**TSPAN9, Tetraspanin 9, Equus caballus**

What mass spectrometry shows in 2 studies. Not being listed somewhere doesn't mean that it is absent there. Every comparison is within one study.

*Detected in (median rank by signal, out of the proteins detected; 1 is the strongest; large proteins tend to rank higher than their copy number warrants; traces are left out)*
  superficial digital flexor tendon | #1600 of 4600 (1 study)
  deep digital flexor tendon | #1700 of 3900 (1 study)
  common digital extensor tendon | #2000 of 3800 (1 study)
  myofibroblasts | #2200 of 3200 (1 study)